rps20 (Small ribosomal subunit protein uS10), Schizosaccharomyces pombe

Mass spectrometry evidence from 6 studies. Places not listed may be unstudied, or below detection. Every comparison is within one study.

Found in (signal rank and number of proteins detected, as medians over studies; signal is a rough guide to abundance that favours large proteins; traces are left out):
* cultured cells  rank 120 of 1800 (4 studies, 64 to 820)

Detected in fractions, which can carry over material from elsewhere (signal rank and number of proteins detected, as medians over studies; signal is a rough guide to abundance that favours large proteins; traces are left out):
* cultured cells, culture medium  rank 730 of 2800 (1 study)

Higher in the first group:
* culture medium of Schizosaccharomyces pombe cells grown in defined synthetic medium for 12 h; phosphate starvation for 12 h vs phosphate-replete medium: 1.7x (n=3)

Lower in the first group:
* Schizosaccharomyces pombe whole-cell lysates; phosphate-free medium for 4 h vs before starvation: 1.3x
* Schizosaccharomyces pombe whole-cell lysates; phosphate-free medium for 8 h vs before starvation: 2.1x
* Schizosaccharomyces pombe whole-cell lysates; phosphate-free medium for 12 h vs before starvation: 2.7x
* Schizosaccharomyces pombe whole-cell lysates; phosphate-free medium for 24 h vs before starvation: 3.7x